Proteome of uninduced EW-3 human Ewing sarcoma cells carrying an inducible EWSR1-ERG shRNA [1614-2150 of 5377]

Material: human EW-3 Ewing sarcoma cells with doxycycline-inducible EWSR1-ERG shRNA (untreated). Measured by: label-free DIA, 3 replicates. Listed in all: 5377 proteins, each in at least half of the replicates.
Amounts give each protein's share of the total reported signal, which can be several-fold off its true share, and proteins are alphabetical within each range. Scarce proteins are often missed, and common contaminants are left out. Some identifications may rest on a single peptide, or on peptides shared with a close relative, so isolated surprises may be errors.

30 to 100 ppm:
gene	name
AAAS	Aladin
AAK1	AP2-associated protein kinase 1
AARSD1	Alanyl-tRNA editing protein Aarsd1
ABCC1	Multidrug resistance-associated protein 1
ABCD3	ATP-binding cassette sub-family D member 3
ACAD9	Complex I assembly factor ACAD9, mitochondrial
ACO1	Cytoplasmic aconitate hydratase
ACOT9	Acyl-coenzyme A thioesterase 9, mitochondrial
ACTR10	Actin-related protein 10
ADCK2	Uncharacterized aarF domain-containing protein kinase 2
ADD3	Gamma-adducin
ADNP	Activity-dependent neuroprotector homeobox protein
AFDN	Afadin
AFG2A	ATPase family gene 2 protein homolog A
AHCYL2	Adenosylhomocysteinase 3
AIDA	Axin interactor, dorsalization-associated protein
AIP	AH receptor-interacting protein
AK1	Adenylate kinase isoenzyme 1
AKR7A2	Aflatoxin B1 aldehyde reductase member 2
ALDH1L2	Mitochondrial 10-formyltetrahydrofolate dehydrogenase
ANAPC7	Anaphase-promoting complex subunit 7
ANK2	Ankyrin-2
ANKFY1	Rabankyrin-5
ANKHD1	Ankyrin repeat and KH domain-containing protein 1
AP1M1	AP-1 complex subunit mu-1
AP3M1	AP-3 complex subunit mu-1
APOOL	MICOS complex subunit MIC27
APP	Amyloid-beta precursor protein
APPL1	DCC-interacting protein 13-alpha
ARF5	ADP-ribosylation factor 5
ARF6	ADP-ribosylation factor 6
ARHGAP35	Rho GTPase-activating protein 35
ARHGEF12	Rho guanine nucleotide exchange factor 12
ARIH1	E3 ubiquitin-protein ligase ARIH1
ARL2	ADP-ribosylation factor-like protein 2
ARMC1	Armadillo repeat-containing protein 1
ASAH1	Acid ceramidase
ASPSCR1	Tether containing UBX domain for GLUT4
ATAD2	ATPase family AAA domain-containing protein 2
ATAD3A	ATPase family AAA domain-containing protein 3A
ATG3	Ubiquitin-like-conjugating enzyme ATG3
ATP11C	Phospholipid-transporting ATPase IG
ATP5MK	ATP synthase F(0) complex subunit k, mitochondrial
ATP5PD	ATP synthase peripheral stalk subunit d, mitochondrial
ATP6V0A1	V-type proton ATPase 116 kDa subunit a 1
ATP6V0D1	V-type proton ATPase subunit d 1
ATP6V1E1	V-type proton ATPase subunit E 1
ATP6V1H	V-type proton ATPase subunit H
ATXN2	Ataxin-2
BACC1	BPTF-associated chromatin complex component 1
BAG3	BAG family molecular chaperone regulator 3
BAG5	BAG family molecular chaperone regulator 5
BARD1	BRCA1-associated RING domain protein 1
BCAT1	Branched-chain-amino-acid aminotransferase, cytosolic
BCCIP	BRCA2 and CDKN1A-interacting protein
BCL11B	B-cell lymphoma/leukemia 11B
BCS1L	Mitochondrial chaperone BCS1
BDH2	Dehydrogenase/reductase SDR family member 6
BIRC6	Dual E2 ubiquitin-conjugating enzyme/E3 ubiquitin-protein ligase BIRC6
BMS1	Ribosome biogenesis protein BMS1 homolog
BPHL	Serine hydrolase BPHL
BRI3BP	BRI3-binding protein
BRIX1	Ribosome biogenesis protein BRX1 homolog
CARHSP1	Calcium-regulated heat-stable protein 1
CARM1	Histone-arginine methyltransferase CARM1
CARS1	Cysteine--tRNA ligase, cytoplasmic
CBFB	Core-binding factor subunit beta
CCDC47	PAT complex subunit CCDC47
CCDC6	Coiled-coil domain-containing protein 6
CCDC88A	Girdin
CDC40	Pre-mRNA-processing factor 17
CDC42BPB	Serine/threonine-protein kinase MRCK beta
CDK4	Cyclin-dependent kinase 4
CDV3	Protein CDV3 homolog
CELF1	CUGBP Elav-like family member 1
CEP170B	Centrosomal protein of 170 kDa protein B
CHD3	Chromodomain-helicase-DNA-binding protein 3
CHD5	Chromodomain-helicase-DNA-binding protein 5
CLINT1	Clathrin interactor 1
CLIP1	CAP-Gly domain-containing linker protein 1
CLPP	ATP-dependent Clp protease proteolytic subunit, mitochondrial
CLTA	Clathrin light chain A
CMBL	Carboxymethylenebutenolidase homolog
CMPK1	UMP-CMP kinase
COASY	Bifunctional coenzyme A synthase
COL6A1	Collagen alpha-1(VI) chain
COLGALT1	Procollagen galactosyltransferase 1
COPS5	COP9 signalosome complex subunit 5
COPS6	COP9 signalosome complex subunit 6
CORO7	Coronin-7
COX6C	Cytochrome c oxidase subunit 6C
CPSF7	Cleavage and polyadenylation specificity factor subunit 7
CRYBG3	Very large A-kinase anchor protein
CRYZ	Quinone oxidoreductase
CTNNBL1	Beta-catenin-like protein 1
CUL1	Cullin-1
CUL2	Cullin-2
CUL4B	Cullin-4B
CWC27	Spliceosome-associated protein CWC27 homolog
CYP4F22	Ultra-long-chain fatty acid omega-hydroxylase
CYP51A1	Lanosterol 14-alpha demethylase
DAP3	Small ribosomal subunit protein mS29
DCAF7	DDB1- and CUL4-associated factor 7
DCPS	m7GpppX diphosphatase
DCTN4	Dynactin subunit 4
DCTPP1	dCTP pyrophosphatase 1
DDAH2	Putative hydrolase DDAH2
DDX27	Probable ATP-dependent RNA helicase DDX27
DDX50	ATP-dependent RNA helicase DDX50
DDX54	ATP-dependent RNA helicase DDX54
DENR	Density-regulated protein
DERL1	Derlin-1
DHX36	ATP-dependent DNA/RNA helicase DHX36
DHX8	ATP-dependent RNA helicase DHX8
DIABLO	Diablo IAP-binding mitochondrial protein
DIDO1	Death-inducer obliterator 1
DIMT1	Dimethyladenosine transferase
DMD	Dystrophin
DNAJC10	DnaJ homolog subfamily C member 10
DNAJC11	DnaJ homolog subfamily C member 11
DNAJC8	DnaJ homolog subfamily C member 8
DNPEP	Aspartyl aminopeptidase
DNTTIP2	Deoxynucleotidyltransferase terminal-interacting protein 2
DOCK10	Dedicator of cytokinesis protein 10
DPP7	Dipeptidyl peptidase 2
DTYMK	Thymidylate kinase
EBNA1BP2	Probable rRNA-processing protein EBP2
ECHDC1	Ethylmalonyl-CoA decarboxylase
EDIL3	EGF-like repeat and discoidin I-like domain-containing protein 3
EEF1E1	Eukaryotic translation elongation factor 1 epsilon-1
EFHD1	EF-hand domain-containing protein D1
EHD1	EH domain-containing protein 1
EHMT2	Histone-lysine N-methyltransferase EHMT2
EIF2B3	Translation initiation factor eIF2B subunit gamma
EIF2B4	Translation initiation factor eIF2B subunit delta
EIF2B5	Translation initiation factor eIF2B subunit epsilon
ELOC	Elongin-C
ELP2	Elongator complex protein 2
EMSY	BRCA2-interacting transcriptional repressor EMSY
ENAH	Protein enabled homolog
ENSA	Alpha-endosulfine
EPS15L1	Epidermal growth factor receptor substrate 15-like 1
ERAP1	Endoplasmic reticulum aminopeptidase 1
ERF	ETS domain-containing transcription factor ERF
ERH	Enhancer of rudimentary homolog
EXD2	Exonuclease 3'-5' domain-containing protein 2
EXOC7	Exocyst complex component 7
EXOSC2	Exosome complex component RRP4
EXOSC6	Exosome complex component MTR3
EXOSC9	Exosome complex component RRP45
FADS2	Acyl-CoA 6-desaturase
FAM98A	Protein FAM98A
FANCI	Fanconi anemia group I protein
FBXO22	F-box only protein 22
FECH	Ferrochelatase, mitochondrial
FLAD1	FAD synthase
FLNC	Filamin-C
FLOT2	Flotillin-2
GALM	Galactose mutarotase
GALNT1	Polypeptide N-acetylgalactosaminyltransferase 1
GAR1	H/ACA ribonucleoprotein complex subunit 1
GCDH	Glutaryl-CoA dehydrogenase, mitochondrial
GIMAP4	GTPase IMAP family member 4
GIPC1	PDZ domain-containing protein GIPC1
GIT1	ARF GTPase-activating protein GIT1
GJA1	Gap junction alpha-1 protein
GLB1	Beta-galactosidase
GLUD1	Glutamate dehydrogenase 1, mitochondrial
GLUL	Glutamine synthetase
GMPPB	Mannose-1-phosphate guanylyltransferase catalytic subunit beta
GNA11	Guanine nucleotide-binding protein subunit alpha-11
GNAQ	Guanine nucleotide-binding protein G(q) subunit alpha
GNE	Bifunctional UDP-N-acetylglucosamine 2-epimerase/N-acetylmannosamine kinase
GNG5	Guanine nucleotide-binding protein G(I)/G(S)/G(O) subunit gamma-5
GNL2	Nucleolar GTP-binding protein 2
GNPDA1	Glucosamine-6-phosphate deaminase 1
GNS	N-acetylglucosamine-6-sulfatase
GOLGB1	Golgin subfamily B member 1
GPATCH4	G patch domain-containing protein 4
GPHN	Gephyrin
GSTM1	Glutathione S-transferase Mu 1
H1-4	Histone H1.4
HBS1L	HBS1-like protein
HCCS	Holocytochrome c-type synthase
HDHD5	Haloacid dehalogenase-like hydrolase domain-containing 5
HECTD1	E3 ubiquitin-protein ligase HECTD1
HKDC1	Hexokinase HKDC1
HMBS	Porphobilinogen deaminase
HMGN1	Non-histone chromosomal protein HMG-14
HMGN5	High mobility group nucleosome-binding domain-containing protein 5
HOOK3	Protein Hook homolog 3
HSDL2	Hydroxysteroid dehydrogenase-like protein 2
HSPBP1	Hsp70-binding protein 1
HSPG2	Basement membrane-specific heparan sulfate proteoglycan core protein
IDH3B	Isocitrate dehydrogenase [NAD] subunit beta, mitochondrial
IDI1	Isopentenyl-diphosphate Delta-isomerase 1
IK	Protein Red
IL1RAP	Interleukin-1 receptor accessory protein
ILVBL	2-hydroxyacyl-CoA lyase 2
INTS2	Integrator complex subunit 2
IST1	IST1 homolog
ITGB6	Integrin beta-6
IVD	Isovaleryl-CoA dehydrogenase, mitochondrial
IVNS1ABP	Influenza virus NS1A-binding protein
KANK2	KN motif and ankyrin repeat domain-containing protein 2
KCTD7	BTB/POZ domain-containing protein KCTD7
KIAA1217	Sickle tail protein homolog
KIF11	Kinesin-like protein KIF11
KIF20A	Kinesin-like protein KIF20A
KLC2	Kinesin light chain 2
KPNA3	Importin subunit alpha-4
KYAT3	Kynurenine--oxoglutarate transaminase 3
KYNU	Kynureninase
L1RE1	LINE-1 retrotransposable element ORF1 protein
LAMB2	Laminin subunit beta-2
LARP7	La-related protein 7
LAS1L	Ribosomal biogenesis protein LAS1L
LDHAL6A	L-lactate dehydrogenase A-like 6A
LDLR	Low-density lipoprotein receptor
LGALS3BP	Galectin-3-binding protein
LGALS9	Galectin-9
LIG1	DNA ligase 1
LIMA1	LIM domain and actin-binding protein 1
LPCAT1	Lysophosphatidylcholine acyltransferase 1
LRATD2	Protein LRATD2
LRBA	Lipopolysaccharide-responsive and beige-like anchor protein
LRRFIP1	Leucine-rich repeat flightless-interacting protein 1
LSAMP	Limbic system-associated membrane protein
LSM14A	Protein LSM14 homolog A
LSM14B	Protein LSM14 homolog B
LSM2	U6 snRNA-associated Sm-like protein LSm2
LSM4	U6 snRNA-associated Sm-like protein LSm4
LUC7L	Putative RNA-binding protein Luc7-like 1
LYAR	Cell growth-regulating nucleolar protein
LZIC	Protein LZIC
MAN1A2	Mannosyl-oligosaccharide 1,2-alpha-mannosidase IB
MANF	Mesencephalic astrocyte-derived neurotrophic factor
MAP2K2	Dual specificity mitogen-activated protein kinase kinase 2
MAP4K4	Mitogen-activated protein kinase kinase kinase kinase 4
MAVS	Mitochondrial antiviral-signaling protein
MCCC1	Methylcrotonoyl-CoA carboxylase subunit alpha, mitochondrial
MEPCE	7SK snRNA methylphosphate capping enzyme
METAP1	Methionine aminopeptidase 1
METTL13	eEF1A lysine and N-terminal methyltransferase
MFF	Mitochondrial fission factor
MFGE8	Lactadherin
MFN1	Mitofusin-1
MGAT2	Alpha-1,6-mannosyl-glycoprotein 2-beta-N-acetylglucosaminyltransferase
MICALL1	MICAL-like protein 1
MMUT	Methylmalonyl-CoA mutase, mitochondrial
MPI	Mannose-6-phosphate isomerase
MRI1	Methylthioribose-1-phosphate isomerase
MRPL1	Large ribosomal subunit protein uL1m
MRPL11	Large ribosomal subunit protein uL11m
MRPL13	Large ribosomal subunit protein uL13m
MRPL19	Large ribosomal subunit protein bL19m
MRPL2	Large ribosomal subunit protein uL2m
MRPL23	Large ribosomal subunit protein uL23m
MRPL24	Large ribosomal subunit protein uL24m
MRPL38	Large ribosomal subunit protein mL38
MRPL4	Large ribosomal subunit protein uL4m
MRPL44	Large ribosomal subunit protein mL44
MRPS2	Small ribosomal subunit protein uS2m
MRPS22	Small ribosomal subunit protein mS22
MRPS34	Small ribosomal subunit protein mS34
MSTO1	Protein misato homolog 1
MTA1	Metastasis-associated protein MTA1
MTHFD2	Bifunctional methylenetetrahydrofolate dehydrogenase/cyclohydrolase, mitochondrial
MTX1	Metaxin-1
MYH11	Myosin-11
MYL6	Myosin light polypeptide 6
MYO1D	Unconventional myosin-Id
NAA25	N-alpha-acetyltransferase 25, NatB auxiliary subunit
NAA50	N-alpha-acetyltransferase 50
NADK2	NAD kinase 2, mitochondrial
NAPRT	Nicotinate phosphoribosyltransferase
NCAPH	Condensin complex subunit 2
NCK1	SH2/SH3 adapter protein NCK1
NDUFA2	NADH dehydrogenase [ubiquinone] 1 alpha subcomplex subunit 2
NDUFB4	NADH dehydrogenase [ubiquinone] 1 beta subcomplex subunit 4
NDUFB5	NADH dehydrogenase [ubiquinone] 1 beta subcomplex subunit 5, mitochondrial
NDUFB9	NADH dehydrogenase [ubiquinone] 1 beta subcomplex subunit 9
NDUFS8	NADH dehydrogenase [ubiquinone] iron-sulfur protein 8, mitochondrial
NELFCD	Negative elongation factor C/D
NELFE	Negative elongation factor E
NFX1	Transcriptional repressor NF-X1
NHLRC2	NHL repeat-containing protein 2
NHP2	H/ACA ribonucleoprotein complex subunit 2
NIF3L1	NIF3-like protein 1
NIT1	Deaminated glutathione amidase
NOC2L	Nucleolar complex protein 2 homolog
NOSIP	Nitric oxide synthase-interacting protein
NRBP1	Nuclear receptor-binding protein
NSA2	Ribosome biogenesis protein NSA2 homolog
NSDHL	Sterol-4-alpha-carboxylate 3-dehydrogenase, decarboxylating
NTPCR	Cancer-related nucleoside-triphosphatase
NUP107	Nuclear pore complex protein Nup107
NUP153	Nuclear pore complex protein Nup153
NUP160	Nuclear pore complex protein Nup160
NUP214	Nuclear pore complex protein Nup214
NUP58	Nucleoporin p58/p45
NUP88	Nuclear pore complex protein Nup88
NVL	Nuclear valosin-containing protein-like
NXF1	Nuclear RNA export factor 1
NXN	Nucleoredoxin
OAS2	2'-5'-oligoadenylate synthase 2
OAT	Ornithine aminotransferase, mitochondrial
OCIAD1	OCIA domain-containing protein 1
OCIAD2	OCIA domain-containing protein 2
OGFR	Opioid growth factor receptor
ORC3	Origin recognition complex subunit 3
OSBP2	Oxysterol-binding protein 2
OSGEP	tRNA N6-adenosine threonylcarbamoyltransferase
P4HA1	Prolyl 4-hydroxylase subunit alpha-1
PABPC4	Polyadenylate-binding protein 4
PALLD	Palladin
PARN	Poly(A)-specific ribonuclease PARN
PBRM1	Protein polybromo-1
PCCA	Propionyl-CoA carboxylase alpha chain, mitochondrial
PCNP	PEST proteolytic signal-containing nuclear protein
PCYOX1	Prenylcysteine oxidase 1
PCYT1A	Choline-phosphate cytidylyltransferase A
PDCD10	Programmed cell death protein 10
PDE12	2',5'-phosphodiesterase 12
PDS5B	Sister chromatid cohesion protein PDS5 homolog B
PEG3	Paternally-expressed gene 3 protein
PGM2L1	Glucose 1,6-bisphosphate synthase
PGRMC2	Membrane-associated progesterone receptor component 2
PHF6	PHD finger protein 6
PHKA2	Phosphorylase b kinase regulatory subunit alpha, liver isoform
PICALM	Phosphatidylinositol-binding clathrin assembly protein
PITPNA	Phosphatidylinositol transfer protein alpha isoform
PITRM1	Presequence protease, mitochondrial
PIWIL1	Piwi-like protein 1
PKN2	Serine/threonine-protein kinase N2
PLBD2	Putative phospholipase B-like 2
PLIN1	Perilipin-1
PLRG1	Pleiotropic regulator 1
PML	Protein PML
PNPT1	Polyribonucleotide nucleotidyltransferase 1, mitochondrial
POFUT1	GDP-fucose protein O-fucosyltransferase 1
POGZ	Pogo transposable element with ZNF domain
POLD2	DNA polymerase delta subunit 2
POLDIP2	Polymerase delta-interacting protein 2
POLDIP3	Polymerase delta-interacting protein 3
POLR2E	DNA-directed RNA polymerases I, II, and III subunit RPABC1
POP1	Ribonucleases P/MRP protein subunit POP1
PPFIA1	Liprin-alpha-1
PPIF	Peptidyl-prolyl cis-trans isomerase F, mitochondrial
PPIG	Peptidyl-prolyl cis-trans isomerase G
PPM1F	Protein phosphatase 1F
PPP1CA	Serine/threonine-protein phosphatase PP1-alpha catalytic subunit
PPP2R5D	Serine/threonine-protein phosphatase 2A 56 kDa regulatory subunit delta isoform
PPP2R5E	Serine/threonine-protein phosphatase 2A 56 kDa regulatory subunit epsilon isoform
PPP4R2	Serine/threonine-protein phosphatase 4 regulatory subunit 2
PPP4R3A	Serine/threonine-protein phosphatase 4 regulatory subunit 3A
PPP6C	Serine/threonine-protein phosphatase 6 catalytic subunit
PPP6R1	Serine/threonine-protein phosphatase 6 regulatory subunit 1
PPT1	Palmitoyl-protein thioesterase 1
PQBP1	Polyglutamine-binding protein 1
PRKAG1	5'-AMP-activated protein kinase subunit gamma-1
PRKAR1A	cAMP-dependent protein kinase type I-alpha regulatory subunit
PRKCQ	Protein kinase C theta type
PRPF31	U4/U6 small nuclear ribonucleoprotein Prp31
PRPS2	Ribose-phosphate pyrophosphokinase 2
PRPSAP2	Phosphoribosyl pyrophosphate synthase-associated protein 2
PRRC1	Protein PRRC1
PSMD10	26S proteasome non-ATPase regulatory subunit 10
PSMD5	26S proteasome non-ATPase regulatory subunit 5
PSMD9	26S proteasome non-ATPase regulatory subunit 9
PSMF1	Proteasome inhibitor PI31 subunit
PTCD3	Small ribosomal subunit protein mS39
PTGES2	Prostaglandin E synthase 2
PTGR1	Prostaglandin reductase 1
PTPN1	Tyrosine-protein phosphatase non-receptor type 1
PTPN23	Tyrosine-protein phosphatase non-receptor type 23
PUM3	Pumilio homolog 3
PWP1	Periodic tryptophan protein 1 homolog
PYCARD	Apoptosis-associated speck-like protein containing a CARD
QDPR	Dihydropteridine reductase
QTRT1	Queuine tRNA-ribosyltransferase catalytic subunit 1
RAB1B	Ras-related protein Rab-1B
RAB3GAP1	Rab3 GTPase-activating protein catalytic subunit
RAB3GAP2	Rab3 GTPase-activating protein non-catalytic subunit
RAB5A	Ras-related protein Rab-5A
RABEP1	Rab GTPase-binding effector protein 1
RAD21	Double-strand-break repair protein rad21 homolog
RAE1	mRNA export factor RAE1
RAP1GDS1	Rap1 GTPase-GDP dissociation stimulator 1
RASAL3	RAS protein activator like-3
RBBP5	Retinoblastoma-binding protein 5
RBM10	RNA-binding protein 10
RBM26	RNA-binding protein 26
RBM34	RNA-binding protein 34
RBM4	RNA-binding protein 4
RCN1	Reticulocalbin-1
RECQL	ATP-dependent DNA helicase Q1
RFC5	Replication factor C subunit 5
RHOT2	Mitochondrial Rho GTPase 2
RNF20	E3 ubiquitin-protein ligase BRE1A
RNF40	E3 ubiquitin-protein ligase BRE1B
RNMT	mRNA cap guanine-N(7) methyltransferase
RPA2	Replication protein A 32 kDa subunit
RPA3	Replication protein A 14 kDa subunit
RPL26	Large ribosomal subunit protein uL24
RPL7L1	Ribosomal protein uL30-like
RPS26	Small ribosomal subunit protein eS26
RPS28	Small ribosomal subunit protein eS28
RPTOR	Regulatory-associated protein of mTOR
RRP1	Ribosomal RNA processing protein 1 homolog A
RTF1	RNA polymerase-associated protein RTF1 homolog
RTN3	Reticulon-3
SACM1L	Phosphatidylinositol-3-phosphatase SAC1
SAFB2	Scaffold attachment factor B2
SAP18	Histone deacetylase complex subunit SAP18
SCAMP1	Secretory carrier-associated membrane protein 1
SCAMP2	Secretory carrier-associated membrane protein 2
SCD	Stearoyl-CoA desaturase
SEC16A	Protein transport protein Sec16A
SEC61A1	Protein transport protein Sec61 subunit alpha isoform 1
SEH1L	Nucleoporin SEH1
SELENOO	Protein adenylyltransferase SelO, mitochondrial
SEPTIN4	Septin-4
SEPTIN6	Septin-6
SERPINB2	Plasminogen activator inhibitor 2
SETX	Probable helicase senataxin
SF3A2	Splicing factor 3A subunit 2
SH3BP4	SH3 domain-binding protein 4
SHROOM3	Protein Shroom3
SIN3A	Paired amphipathic helix protein Sin3a
SKIC3	Superkiller complex protein 3
SKIC8	Superkiller complex protein 8
SLC15A1	Solute carrier family 15 member 1
SLC16A1	Monocarboxylate transporter 1
SLC1A4	Neutral amino acid transporter A
SLIT2	Slit homolog 2 protein
SLIT3	Slit homolog 3 protein
SMARCC2	SWI/SNF complex subunit SMARCC2
SNRPB2	U2 small nuclear ribonucleoprotein B''
SNRPF	Small nuclear ribonucleoprotein F
SNTB2	Beta-2-syntrophin
SNU13	NHP2-like protein 1
SNX27	Sorting nexin-27
SNX3	Sorting nexin-3
SNX6	Sorting nexin-6
SPART	Spartin
SPCS2	Signal peptidase complex subunit 2
SPN	Leukosialin
SRI	Sorcin
SRP9	Signal recognition particle 9 kDa protein
SRPRB	Signal recognition particle receptor subunit beta
SRSF4	Serine/arginine-rich splicing factor 4
ST13	Hsc70-interacting protein
STAM	Signal transducing adapter molecule 1
STK26	Serine/threonine-protein kinase 26
STMN2	Stathmin-2
STRN	Striatin
STX11	Syntaxin-11
STX12	Syntaxin-12
STX7	Syntaxin-7
STXBP1	Syntaxin-binding protein 1
STXBP2	Syntaxin-binding protein 2
SUCLA2	Succinate--CoA ligase [ADP-forming] subunit beta, mitochondrial
SUCLG2	Succinate--CoA ligase [GDP-forming] subunit beta, mitochondrial
SUN2	SUN domain-containing protein 2
TAGLN	Transgelin
TATDN1	Deoxyribonuclease TATDN1
TBC1D9B	TBC1 domain family member 9B
TBCC	Tubulin-specific chaperone C
TBR1	T-box brain protein 1
TBXAS1	Thromboxane-A synthase
TECR	Very-long-chain enoyl-CoA reductase
TERF2IP	Telomeric repeat-binding factor 2-interacting protein 1
TFAM	Transcription factor A, mitochondrial
THOC1	THO complex subunit 1
THY1	Thy-1 membrane glycoprotein
THYN1	Thymocyte nuclear protein 1
TIAL1	Nucleolysin TIAR
TKFC	Triokinase/FMN cyclase
TLR2	Toll-like receptor 2
TMED5	Transmembrane emp24 domain-containing protein 5
TMEM109	Voltage-gated monoatomic cation channel TMEM109
TMEM43	Transmembrane protein 43
TMOD3	Tropomodulin-3
TNRC6A	Trinucleotide repeat-containing gene 6A protein
TOR1AIP1	Torsin-1A-interacting protein 1
TPT1	Translationally-controlled tumor protein
TRIM25	E3 ubiquitin/ISG15 ligase TRIM25
TRIP11	Thyroid receptor-interacting protein 11
TRMT1	tRNA (guanine(26)-N(2))-dimethyltransferase
TSG101	Tumor susceptibility gene 101 protein
TTC1	Tetratricopeptide repeat protein 1
TUBB4A	Tubulin beta-4A chain
TXLNA	Alpha-taxilin
TYMS	Thymidylate synthase
TYRP1	5,6-dihydroxyindole-2-carboxylic acid oxidase
UACA	Uveal autoantigen with coiled-coil domains and ankyrin repeats
UBE2T	Ubiquitin-conjugating enzyme E2 T
UBE2V1	Ubiquitin-conjugating enzyme E2 variant 1
UBE2Z	Ubiquitin-conjugating enzyme E2 Z
UBR7	Putative E3 ubiquitin-protein ligase UBR7
UBXN7	UBX domain-containing protein 7
UFC1	Ubiquitin-fold modifier-conjugating enzyme 1
UGDH	UDP-glucose 6-dehydrogenase
UQCRB	Cytochrome b-c1 complex subunit 7
UQCRFS1	Cytochrome b-c1 complex subunit Rieske, mitochondrial
USP15	Ubiquitin carboxyl-terminal hydrolase 15
USP24	Ubiquitin carboxyl-terminal hydrolase 24
USP8	Ubiquitin carboxyl-terminal hydrolase 8
UTP20	Small subunit processome component 20 homolog
UTP3	Something about silencing protein 10
VAC14	Protein VAC14 homolog
VAPB	Vesicle-associated membrane protein-associated protein B/C
VIRMA	Protein virilizer homolog
VPS4A	Vacuolar protein sorting-associated protein 4A
VPS4B	Vacuolar protein sorting-associated protein 4B
VRK2	Serine/threonine-protein kinase VRK2
VTA1	Vacuolar protein sorting-associated protein VTA1 homolog
WDFY1	WD repeat and FYVE domain-containing protein 1
WDR18	WD repeat-containing protein 18
WDR3	WD repeat-containing protein 3
WDR36	WD repeat-containing protein 36
WDR43	WD repeat-containing protein 43
WDR48	WD repeat-containing protein 48
WHRN	Whirlin
XAB2	Pre-mRNA-splicing factor SYF1
XRN1	5'-3' exoribonuclease 1
YES1	Tyrosine-protein kinase Yes
YKT6	Synaptobrevin homolog YKT6
YRDC	Threonylcarbamoyl-AMP synthase
YTHDF2	YTH domain-containing family protein 2
ZC3H14	Zinc finger CCCH domain-containing protein 14
ZC3H18	Zinc finger CCCH domain-containing protein 18
ZC3H4	Zinc finger CCCH domain-containing protein 4
ZMPSTE24	CAAX prenyl protease 1 homolog
ZNF428	Zinc finger protein 428
ZW10	Centromere/kinetochore protein zw10 homolog